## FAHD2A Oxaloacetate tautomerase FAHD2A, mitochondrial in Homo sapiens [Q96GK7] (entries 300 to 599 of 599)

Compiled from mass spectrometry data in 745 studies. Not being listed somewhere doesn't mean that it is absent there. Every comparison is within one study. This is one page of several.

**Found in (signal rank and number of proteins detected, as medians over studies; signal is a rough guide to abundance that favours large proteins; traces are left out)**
- U1 cells (Homo sapiens with Human immunodeficiency virus 1); no. 2600 of 6400 (1 study)
- Caco-2 cells (Homo sapiens with Severe acute respiratory syndrome coronavirus 2); no. 2300 of 5200 (3 studies, 2300 to 2900)
- brainstem organoids; no. 1800 of 3000 (1 study)
- paraganglioma; no. 1900 of 3500 (1 study)
- OCI-AML5 cells; no. 2500 of 5900 (1 study)
- pancreatic neuroendocrine neoplasm; no. 2700 of 7000 (1 study)
- Purkinje cells; no. 1900 of 3400 (1 study)
- osteosarcoma cells; no. 2700 of 7100 (1 study)
- tumor; no. 2600 of 6200 (1 study)
- T47D cells; no. 2200 of 4600 (4 studies, 1200 to 3900)
- A2780 cells; no. 2800 of 7300 (3 studies, 1700 to 3200)
- JJN-3 cells; no. 3000 of 8400 (1 study)
- monocyte-derived macrophages; no. 2500 of 5800 (4 studies, 2300 to 3200)
- middle temporal gyrus; no. 1900 of 3200 (1 study)
- MUTZ-3 cells; no. 2100 of 4200 (1 study)
- CD4+CCR6+ T cells; no. 2300 of 5000 (1 study)
- embryoid bodies; no. 3200 of 9500 (1 study)
- skull bone marrow; no. 2200 of 4300 (1 study)
- SW48 cells; no. 1900 of 3400 (1 study)
- sensorimotor cortex; no. 1900 of 3200 (1 study)
- Hep3B2.1-7 cells; no. 2700 of 6600 (1 study)
- melanoma tumor; no. 1700 of 2700 (1 study)
- teratoma; no. 1900 of 3400 (1 study)
- GAMG cells; no. 2800 of 7400 (1 study)
- colon goblet cells; no. 2700 of 6800 (1 study)
- diffuse intrinsic pontine glioma cells; no. 1900 of 3300 (1 study)
- iPSC-derived cortical neurons; no. 2500 of 5500 (2 studies, 2200 to 2700)
- BJ-5ta cells; no. 2700 of 6400 (1 study)
- medulloblastoma tumor; no. 3000 of 8300 (1 study)
- 451Lu cells; no. 2100 of 4000 (1 study)
- gastric cancer cell lines; no. 2900 of 7500 (1 study)
- pelvis bone marrow; no. 2500 of 5500 (1 study)
- pluripotent stem cells; no. 2500 of 5600 (1 study)
- NALM-6 cells; no. 3000 of 8100 (1 study)
- C-28/I2 cells; no. 2100 of 3800 (1 study)
- iPSC-derived podocytes; no. 2000 of 3400 (1 study)
- medulloblastoma; no. 3000 of 7700 (2 studies)
- ARPE-19 cells; no. 2800 of 6600 (2 studies, 2100 to 3400)
- SD-1 cells; no. 2600 of 5700 (1 study)
- HaCaT cells; no. 3100 of 8400 (3 studies, 2400 to 3400)
- enteroids; no. 2700 of 6300 (1 study)
- hematopoietic stem cells; no. 2000 of 3500 (1 study)
- luminal progenitor cells; no. 2600 of 5800 (1 study)
- lung; no. 2900 of 7300 (4 studies, 1600 to 5300)
- Huh7 cells (Homo sapiens with Severe acute respiratory syndrome coronavirus 2); no. 3000 of 7600 (1 study)
- iPSC-derived neural cells; no. 3100 of 8300 (1 study)
- SCC-25 cells; no. 2000 of 3300 (1 study)
- brainstem; no. 2200 of 4000 (1 study)
- RPE1 cells; no. 1900 of 3000 (1 study)
- EOL-1 cells; no. 2700 of 5900 (1 study)
- Huh7 cells; no. 3000 of 7400 (9 studies, middle half 1900 to 3500)
- U-937 cells; no. 2700 of 6100 (4 studies, 2300 to 3000)
- stem cell-derived cardiomyocyte aggregates; no. 2200 of 4000 (1 study)
- Huh7 cells (Homo sapiens with SARS coronavirus); no. 2800 of 6500 (1 study)
- HD-MB03 cells; no. 2300 of 4300 (2 studies, 2000 to 2600)
- MM.1S cells; no. 2700 of 5900 (5 studies, 1800 to 2900)
- iPSC-derived cardiomyocyte differentiation culture; no. 2300 of 4400 (1 study)
- giant cell tumor of bone cells; no. 2900 of 7000 (1 study)
- glioblastoma tumor; no. 2000 of 3100 (1 study)
- neuroepithelial stem cells; no. 2000 of 3200 (1 study)
- HCCLM3 cells; no. 2700 of 5800 (1 study)
- NCI-H2030 cells; no. 2600 of 5600 (2 studies, 2400 to 2900)
- lung tumor; no. 2900 of 6600 (3 studies, 2100 to 3100)
- colon; no. 2400 of 4500 (2 studies, 1800 to 3000)
- Merkel cell carcinoma xenograft tumor (Homo sapiens with Mus musculus); no. 3600 of 11000 (1 study)
- PLB-985 cells; no. 2700 of 5900 (1 study)
- intestinal organoid monolayers (Homo sapiens with microbial community); no. 2800 of 6300 (1 study)
- blood platelets; no. 2300 of 4100 (1 study)
- peripheral blood leukemia cells; no. 2700 of 5700 (2 studies, 2500 to 2900)
- ME-1 cells; no. 2700 of 5800 (1 study)
- colon cancer cells; no. 2800 of 6100 (1 study)
- DKFZ-BT66 cells; no. 2700 of 5700 (1 study)
- Hs 578T cells; no. 2700 of 5600 (2 studies, 2500 to 2900)
- vertebra; no. 2700 of 5700 (1 study)
- EBC-1 cells; no. 3000 of 7100 (1 study)
- CA1 region of hippocampus; no. 2600 of 5300 (1 study)
- MCF-7 cells; no. 2900 of 6600 (17 studies, middle half 2100 to 3100)
- HAP1 cells; no. 3000 of 7100 (8 studies, middle half 2700 to 3500)
- CaOV3 cells; no. 2600 of 5000 (1 study)
- ovarian carcinoma; no. 2400 of 4400 (1 study)
- MCF7 and T47D cells; no. 3100 of 7400 (1 study)
- THP-1 cells; no. 2800 of 6100 (7 studies, 2700 to 4200)
- HEL cells; no. 2700 of 5500 (1 study)
- synovial membrane; no. 3000 of 7000 (1 study)
- THP-1 macrophages (Homo sapiens with Vaccinia virus); no. 3100 of 7200 (1 study)
- bronchoalveolar lavage fluid; no. 2500 of 4600 (1 study)
- patient-derived tumoroids; no. 3000 of 6600 (1 study)
- 1321N1 cells; no. 3800 of 11000 (1 study)
- intestinal epithelial cell monolayers; no. 2700 of 5500 (1 study)
- bone marrow mesenchymal stem cells; no. 2700 of 5500 (2 studies, 2200 to 3300)
- colorectal adenoma; no. 2700 of 5200 (2 studies, 2300 to 3100)
- breast tumor; no. 2500 of 4700 (4 studies, 1400 to 2900)
- vertebra bone marrow; no. 2700 of 5400 (1 study)
- MDA-MB-415 cells; no. 2400 of 4000 (1 study)
- Panc-1 cells; no. 3200 of 7200 (4 studies, 3000 to 4000)
- A375 cells; no. 2900 of 6000 (7 studies, 1700 to 3700)
- metastatic pancreatic ductal adenocarcinoma tumor; no. 3100 of 7000 (1 study)
- HCT116 cells; no. 3100 of 6700 (15 studies, middle half 2400 to 3900)
- MCF10A cells; no. 3200 of 7200 (5 studies, 1400 to 3800)
- H1975 cells; no. 2000 of 3000 (1 study)
- HT-1080 cells; no. 3400 of 8200 (3 studies, 2700 to 4500)
- osteoblasts; no. 3100 of 7100 (1 study)
- skull; no. 2400 of 4200 (2 studies, 2300 to 2600)
- OCI-AML3 cells; no. 2700 of 5200 (2 studies, 2200 to 3200)
- urinary bladder; no. 2500 of 4600 (1 study)
- ML-2 cells; no. 2900 of 5800 (1 study)
- coronary artery smooth muscle cells; no. 2300 of 3600 (2 studies, 2200 to 2400)
- IGROV1 cells; no. 2700 of 5200 (1 study)
- THP-1 macrophages; no. 2800 of 5600 (3 studies, 1900 to 3300)
- MDA-MB-231 cells; no. 2900 of 5800 (16 studies, middle half 2500 to 3200)
- SKM-1 cells; no. 2900 of 6000 (1 study)
- memory T cells; no. 2800 of 5500 (1 study)
- A375R cells; no. 2900 of 5600 (1 study)
- epidermis of skin equivalent; no. 2300 of 3700 (1 study)
- leukemic stem/progenitor cells; no. 3400 of 7800 (1 study)
- mature monocyte-derived dendritic cells; no. 2400 of 3800 (1 study)
- neural progenitor cells; no. 3300 of 7500 (2 studies, 2600 to 4000)
- MEL202 R625G-DEG cells; no. 3400 of 7900 (1 study)
- iPSC-derived endothelial cells; no. 3200 of 6700 (1 study)
- T-REx-293 cells; no. 3700 of 8900 (1 study)
- Huh7 cells (Homo sapiens with MERS coronavirus); no. 3200 of 6900 (1 study)
- K029A cells; no. 3100 of 6300 (1 study)
- entorhinal cortex; no. 2700 of 4800 (1 study)
- HEK293 Flp-In cells; no. 3600 of 8400 (1 study)
- iPSC-derived midbrain dopaminergic neurons; no. 3200 of 6800 (2 studies, 2600 to 3900)
- trophoblast stem cells; no. 2800 of 5200 (2 studies, 1900 to 3800)
- placental villi; no. 2200 of 3200 (1 study)
- naive T cells; no. 2900 of 5400 (1 study)
- MelJuSo cells; no. 3200 of 6700 (1 study)
- BxPC-3 cells; no. 2300 of 3400 (2 studies)
- Capan-2 cells; no. 2800 of 4900 (1 study)
- chronic lymphocytic leukemia cells; no. 2500 of 4000 (2 studies, 2200 to 2900)
- endothelial cells; no. 2600 of 4300 (1 study)
- CD8+ CAR-T cells; no. 3200 of 6400 (1 study)
- Flp-In T-REx 293 cells; no. 3600 of 8300 (1 study)
- tumor pericytes; no. 3000 of 5600 (1 study)
- ES-2 cells; no. 2800 of 4800 (1 study)
- bladder cancer cell lines; no. 2800 of 4900 (1 study)
- SET-2 cells; no. 3100 of 5900 (1 study)
- fibroblasts (Homo sapiens with Murine respirovirus); no. 3400 of 7300 (1 study)
- LNCaP cells; no. 3300 of 6600 (3 studies, 2000 to 3800)
- mature monocyte-derived dendritic cells (Homo sapiens with human herpesvirus 1); no. 2500 of 3800 (1 study)
- head and neck squamous cell carcinoma tumor; no. 3900 of 9200 (1 study)
- mesangial cells; no. 3400 of 6800 (1 study)
- PL-21 cells; no. 3100 of 5700 (1 study)
- A431/CCKBR cells; no. 2400 of 3500 (1 study)
- OCI-AML2 cells; no. 3200 of 6100 (1 study)
- mature monocyte-derived dendritic cells (Homo sapiens with human herpesvirus 2); no. 2600 of 3800 (1 study)
- UM-UC-3 cells; no. 3000 of 5200 (1 study)
- BT-20 cells; no. 3800 of 8100 (1 study)
- cardiac fibroblasts; no. 2600 of 3900 (1 study)
- MOLM-13 cells; no. 3700 of 7600 (2 studies, 3000 to 4400)
- limbal epithelial stem cells; no. 2700 of 4100 (1 study)
- Ishikawa cells; no. 3500 of 6800 (1 study)
- LX-2 cells; no. 3700 of 7300 (2 studies, 3600 to 3700)
- NBL-S cells; no. 2700 of 3900 (1 study)
- Ewing sarcoma cells; no. 3700 of 7300 (1 study)
- DU145 cells; no. 3400 of 6200 (2 studies, 3000 to 3800)
- A1847 cells; no. 2900 of 4400 (1 study)
- transplanted colon organoids; no. 3600 of 6700 (1 study)
- A549 cells (Homo sapiens with Human adenovirus C serotype 5); no. 3400 of 5600 (1 study)
- iPSC-derived dopaminergic neurons; no. 4300 of 8800 (1 study)
- A549-ACE2 cells (Homo sapiens with Severe acute respiratory syndrome coronavirus 2); no. 3600 of 6300 (1 study)
- renal proximal tubular epithelial cells; no. 4100 of 7500 (1 study)
- EGI-1 cells; no. 3600 of 5800 (1 study)
- renal proximal tubular epithelial cells (Homo sapiens with BK polyomavirus); no. 4100 of 7500 (1 study)
- HFFF-TERT fibroblasts; no. 3900 of 6900 (2 studies, 2400 to 5500)
- A549-ACE2 cells; no. 3800 of 6300 (1 study)
- LM2 cells; no. 4100 of 7400 (1 study)
- HT-29 cells; no. 4600 of 9100 (3 studies, 2900 to 5200)
- HFFF-TERT fibroblasts (Homo sapiens with Vaccinia virus); no. 4000 of 6900 (2 studies, 2400 to 5600)
- Mono-Mac-6 cells; no. 3700 of 6000 (1 study)
- HPAF-II cells; no. 3400 of 4900 (1 study)
- SNU-C5 cells (Homo sapiens with Escherichia coli); no. 4700 of 9100 (1 study)
- ovarian clear cell carcinoma cells; no. 3900 of 6100 (1 study)
- SNU-C5 cells; no. 4400 of 8000 (1 study)
- UT-7 cells; no. 3800 of 5900 (1 study)
- BT-549 cells; no. 4300 of 7200 (2 studies, 4100 to 4400)
- KBM-7 cells; no. 4400 of 7500 (1 study)
- TT cells; no. 4600 of 8100 (1 study)
- BE(2)-C cells; no. 4500 of 7400 (1 study)
- MM6 cells; no. 4000 of 5900 (1 study)
- placenta barrier model; no. 4400 of 7000 (1 study)
- urothelial cells (Homo sapiens with BK polyomavirus); no. 4600 of 7500 (1 study)
- iPSC-derived neuronal cells; no. 4700 of 7600 (1 study)
- A673 cells; no. 4300 of 6300 (1 study)
- urothelial cells; no. 4700 of 7500 (1 study)
- HFFF-TERT fibroblasts (Homo sapiens with Human betaherpesvirus 5); no. 4900 of 7800 (1 study)
- SH-SY5Y cells; no. 5300 of 9000 (4 studies, 3900 to 6200)
- cervical squamous cell carcinoma cells; no. 4400 of 6300 (1 study)
- Flp-In 293 cells; no. 4900 of 7700 (1 study)
- HFFF-TERT fibroblasts (Homo sapiens with human cytomegalovirus); no. 4900 of 7300 (1 study)
- LS180 cells; no. 7300 of 11000 (1 study)

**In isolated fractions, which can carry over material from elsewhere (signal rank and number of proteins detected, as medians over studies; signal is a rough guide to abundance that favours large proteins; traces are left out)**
- U2OS cells, mitochondrial membranes; no. 350 of 3600 (1 study)
- SW480 cells, culture medium; no. 460 of 5100 (1 study)
- spinal cord, synaptoneurosomes; no. 710 of 5500 (1 study)
- HEK293T cells, mitochondria; no. 560 of 2800 (1 study)
- retinal pigment epithelium, mitochondria-enriched fraction; no. 720 of 4100 (1 study)
- angular gyrus, sarkosyl-insoluble fraction; no. 770 of 4000 (1 study)
- hippocampus, lysis buffer extract; no. 850 of 4300 (1 study)
- HEK293 cells, mitochondria; no. 1100 of 5200 (4 studies, 380 to 1600)
- foreskin fibroblasts, cytoplasm; no. 1200 of 5900 (1 study)
- U2OS cells, mitochondria-enriched membranes; no. 1000 of 3900 (1 study)
- engineered vascular tissue, ECM-enriched extract (guanidine); no. 1500 of 7800 (1 study)
- HEK293F cells, cytoplasm; no. 1300 of 5700 (1 study)
- white matter, extracellular vesicles; no. 1000 of 3500 (1 study)
- IMR-90 cells, soluble fraction; no. 1500 of 7100 (1 study)
- LS1034 cells, culture medium; no. 1400 of 5700 (1 study)
- fibroblasts, cytosol (Homo sapiens with Murine respirovirus); no. 1500 of 5900 (1 study)
- fibroblasts, cytosol; no. 1500 of 6100 (1 study)
- foreskin fibroblasts, nucleus; no. 1300 of 4500 (1 study)
- engineered vascular tissue, soluble extract; no. 1800 of 8100 (1 study)
- LAPC-4 cells, extracellular vesicles; no. 1500 of 5600 (1 study)
- metastatic melanoma tissue, extracellular vesicles; no. 1600 of 6000 (1 study)

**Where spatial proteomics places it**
- mitochondrion; Flp-In 293 cells, HEK293 cells, SGBS adipocytes, iNeurons

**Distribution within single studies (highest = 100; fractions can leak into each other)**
- HCC1954 cells 100, HCC1569 cells 88, SK-BR-3 cells 59, HCC70 cells 56, down to HCC1187 cells 17
- HCC2157 cells 100, HCC1937 cells 62, MDA-MB-231 cells 43, BT-549 cells 39, down to SUM185PE cells 24
- foreskin fibroblasts 100, embryoid bodies 70, embryonic stem cells 56
- SIG-M5 cells 100, HL-60 cells 99, NB4 cells 76, KG-1 cells 75, down to MM6 cells 15
- SK-MEL-3 cells 100, G-361 cells 78, RPMI-7951 cells 29, A375 cells 25, down to SH-4 cells 15
- Kasumi-10 cells 100, DND-41 cells 70, MOLT-14 cells 67, KARPAS-45 cells 66, down to P30-OHKUBO cells 24
- KYSE-270 cells 100, COR-L24 cells 87, SU.86.86 cells 68, TT cells 13
- Jurkat cells 100, HEK293T cells 49, CAL-33 cells 34, SK-N-AS cells 26
- adipocytes 100, white adipose tissue 61, stromal vascular fraction 36
- SNU-387 cells 100, PLC/PRF/5 cells 84, HuH-6 cells 82, HepG2 cells 69, down to Hep3B cells 33
- SNU-387 cells 100, PLC/PRF/5 cells 85, Huh-6 cells 83, HepG2 cells 70, down to Hep3B cells 33
- OVSAHO cells 100, KURAMOCHI cells 90, SK-OV-3 cells 81, JHOC-5 cells 65, down to NIH:OVCAR-3 cells 18
- fractions of neural stem cells: cytosol 100, whole 78, nucleus 17
- fractions of MDA-MB-231 cells: motile vesicles 100, blebbisomes 45, small extracellular vesicles 31, large extracellular vesicles 28

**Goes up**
- 22Rv1 prostate cancer cells vs benign RWPE-1 cells, both in MEM — human 22Rv1 prostate cancer cells vs human RWPE-1 benign prostate epithelial cells — 1.6× (n=3)
- 30 days of differentiation vs undifferentiated stem cells — human neocortex-derived neuroepithelial stem cell cultures — 2.3× (n=3)
- 120 days of differentiation vs undifferentiated stem cells — human neocortex-derived neuroepithelial stem cell cultures — 2.1× (n=2)
- rosiglitazone vs solvent control — adipocytes differentiated in culture from stromal vascular fraction cells of human subcutaneous adipose tissue — 2.1× (n=7)
- gefitinib-resistant HCC827/GR vs parental HCC827 — human HCC827 lung adenocarcinoma cells — 2.3× (n=3)
- day 12 of HC3X differentiation vs day 0 undifferentiated — human induced pluripotent stem cells undergoing hepatogenic differentiation — 1.7× (n=4)
- day 20 of HC3X differentiation vs day 0 undifferentiated — human induced pluripotent stem cells undergoing hepatogenic differentiation — 2.2× (n=4)
- venetoclax-azacitidine resistant subline vs parental — human HL-60 acute myeloid leukemia cells — 1.6× (n=4)
- narciclasine (24 h) vs DMSO — human HMC3 microglial cells — 2.3× (n=3)
- Torin2 (24 h) vs DMSO — human HMC3 microglial cells — 2.1× (n=3)
- PSTK knockout vs wild type — human HT-1080 cells — 1.6× (n=5)
- PHD2 and GSTP1 double knockout vs control — human HT29 colorectal cancer cells — 1.5× (n=3)
- induced hepatocytes vs iPSCs, both control — induced hepatocytes differentiated from human iPSCs in culture vs human induced pluripotent stem cells — 1.9× (n=5)
- PMA vs untreated, in SNORD127-inactivated cells — human K562 cells with SNORD127 gene inactivated — 1.6× (n=3)
- hepatocellular carcinoma vs intrahepatic cholangiocarcinoma on normal liver — fresh-frozen tumour tissue from patients with liver or bile duct cancers — 2.3× (n=6)
- co-culture with neural progenitor cells vs spheroids alone — human MCF-7 breast cancer cells FACS-sorted from 3D spheroids — 1.4× (n=4)
- palbociclib (7 days) vs DMSO, in serum-containing medium — human MDA-MB-231 breast cancer cells — 1.5× (n=2)
- palbociclib (7 days) vs DMSO, serum-free medium for the last 24 h — human MDA-MB-231 breast cancer cells — 1.5× (n=3)
- ONECUT2 induction with doxycycline vs uninduced — human NCI-H510 small cell lung cancer cells with doxycycline-inducible ONECUT2 — 2.2× (n=4)
- RMC-7977 (168 h) vs DMSO — human PANC-1 pancreatic cancer cells — 1.9× (n=3)
- 500 nM brequinar (7 days) vs DMSO — human PaTu-8902 pancreatic cancer cells — 1.4× (n=3)
- 5 uM brequinar (7 days) vs DMSO — human PaTu-8902 pancreatic cancer cells — 1.7× (n=3)
- 5 uM brequinar (24 h) vs DMSO — human PaTu-8988T pancreatic cancer cells — 1.6× (n=3)
- day 8 vs day 0 of neuronal induction, 2D culture — human ReNcell neural stem cells differentiated into neurons — 1.9× (n=2)
- day 18 vs day 0 of neuronal induction, 2D culture — human ReNcell neural stem cells differentiated into neurons — 2.1× (n=2)
- day 3 vs day 0 of neuronal induction, 3D culture — human ReNcell neural stem cells differentiated into neurons — 1.3× (n=2)
- day 8 vs day 0 of neuronal induction, 3D culture — human ReNcell neural stem cells differentiated into neurons — 1.4× (n=2)
- 8 weeks of endurance training (resting biopsy) vs baseline resting — vastus lateralis muscle biopsies of sedentary adults with overweight or obesity — 1.8× (n=25)
- semantic dementia vs non-demented controls — laser-microdissected grey matter of temporal cortex from human post-mortem brain — 1.9× (n=22)
- early-onset Alzheimer's disease vs age-matched cognitively unimpaired younger controls — post-mortem middle temporal lobe grey matter from human donors — 2.3× (n=11)
- late-onset Alzheimer's disease vs age-matched cognitively unimpaired older controls — post-mortem middle temporal lobe grey matter from human donors — 1.5× (n=31)
- PMA-differentiated M0 macrophages vs undifferentiated THP-1 monocytes — PMA-differentiated human THP-1 macrophages vs human THP-1 cells — 2× (n=3)
- DON plus prostratin vs untreated — human U937 promonocytic cells — 1.3× (n=3)

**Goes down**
- TGS1 knockdown vs control shRNA — human acute myeloid leukaemia cells — 1.6× (n=3)
- term vs second trimester gestation — extracellular vesicles isolated from human amniotic fluid — 2.5× (n=6)
- BRG1 knockout after 8 months vs early time point — human HCT116 colorectal cancer cells — 1.4× (n=2)
- AAV5 triple transfection (72 h) vs mock transfection — human FreeStyle 293-F (HEK293) suspension cells — 2.2× (n=3)
- chronic heat stress 39 °C for 1 day vs 37 °C, wild type — human HEK293T cells — 1.5× (n=3)
- Ngn2-induced neurons (18 days) vs hiPSCs — human hiPSC-derived Ngn2-induced neurons vs human hiPSCs — 2.4× (n=2)
- day 6 vs day 0 of neuronal differentiation — H9 human embryonic stem cells differentiating into induced neurons by NGN2 induction — 1.4× (n=2)
- day 8 vs day 0 of neuronal differentiation — H9 human embryonic stem cells differentiating into induced neurons by NGN2 induction — 1.7× (n=2)
- day 10 vs day 0 of neuronal differentiation — H9 human embryonic stem cells differentiating into induced neurons by NGN2 induction — 1.8× (n=2)
- day 12 vs day 0 of neuronal differentiation — H9 human embryonic stem cells differentiating into induced neurons by NGN2 induction — 2.1× (n=2)
- day 4 of differentiation vs day 0 iPSCs — human Ff-I01 iPSCs differentiated into hepatocyte-like cells in 2D culture — 1.9× (n=2)
- day 7 of differentiation vs day 0 iPSCs — human Ff-I01 iPSCs differentiated into hepatocyte-like cells in 2D culture — 1.4× (n=3)
- chronic BRAF-inhibitor resistant vs parental, both DMSO-treated — human K029A melanoma cells — 3.2× (n=3)
- hepatocellular carcinoma tumor vs adjacent non-tumor tissue — liver tissue from patients with hepatocellular carcinoma — 5.4× (n=124)
- hepatocellular carcinoma tumor vs matched adjacent non-tumor tissue — liver tissue of hepatocellular carcinoma patients — 3.4× (n=8)
- lymphocyte-rich hepatocellular carcinoma vs adjacent normal tissue — formalin-fixed paraffin-embedded liver tissue from patients with hepatocellular carcinoma — 2.3× (n=13)
- doxycycline-induced expanded PABPN1 (Ala16) vs vehicle — cytosolic fraction of human MB135 myoblasts with inducible PABPN1 Ala16 — 1.5× (n=3)
- pancreatoblastoma vs normal — formalin-fixed paraffin-embedded pancreas tissue from people — 1.8× (n=9)
- pancreatic ductal adenocarcinoma vs normal — formalin-fixed paraffin-embedded pancreas tissue from people — 1.9× (n=9)
- 48 h after enzymatic dissociation vs undissociated monolayer — human induced pluripotent stem cell-derived retinal pigment epithelium monolayers — 1.6× (n=3)
- differentiated vs undifferentiated, wild type — human SH-SY5Y neuroblastoma cells — 3× (n=3)

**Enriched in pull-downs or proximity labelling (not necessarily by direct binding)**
- AFG3L2 E408Q-His pull-down vs cells without His-tagged bait — anti-His pull-downs from human HEK293T Flp-In T-REx cells after DSP cross-linking and digitonin lysis — 2.3× (n=4)
- PRICKLE2 miniTurboID vs miniTurboID alone — streptavidin pull-downs of biotinylated proteins from human HEK293 T-REx cells expressing miniTurboID-V5 — 3.4× (n=5)

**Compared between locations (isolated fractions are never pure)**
- primary adipocytes vs stromal vascular fraction — Homo sapiens — 2.8× higher (n=7)
- density fraction 4 (endo-lysosomal-enriched EVs) vs fraction 1 (plasma membrane-enriched EVs) — extracellular vesicles isolated by density gradient from postmortem brain tissue of individuals with Alzheimer's disease — 3.1× lower (n=8)
- density fraction 7 (mitochondria-enriched EVs) vs fraction 4 (endo-lysosomal-enriched EVs) — extracellular vesicles isolated by density gradient from postmortem brain tissue of individuals with Alzheimer's disease — 2.1× higher (n=8)
- membrane/organelle fraction vs cytosol, resting cells — Homo sapiens CD4+ T cells — 3.1× higher (n=3)
- foreskin fibroblasts vs H9 embryonic stem cells — Homo sapiens — 1.4× higher (n=3)
- foreskin fibroblasts vs HS980 embryonic stem cells — Homo sapiens — 1.8× higher (n=3)
- nuclear fraction vs cytoplasmic fraction — Homo sapiens HEK293F cells — 13× lower (n=4)
- microsomes vs cell lysate — human HEK293T cells expressing cleavable epitope-tagged REEP5 — 1.5× lower (n=3)
- HLE cells vs PH5CH hepatocytes — Homo sapiens — 1.5× lower (n=3)
- KURAMOCHI vs NIHOVCAR3 cells — Homo sapiens — 3.9× higher (n=6)
- MoVes vs small EVs — extracellular vesicles from human MDA-MB-231 breast cancer cells — 3.2× higher (n=3)
- nucleus vs whole cell input — human neural stem cells — 4.4× lower (n=4)
- nucleus vs cytosol — human neural stem cells — 5.6× lower (n=4)
- islets vs exocrine tissue, non-pregnant — Homo sapiens — 2× lower (n=6)
- whole adipose tissue vs stromal vascular fraction — Homo sapiens — 1.7× higher (n=7)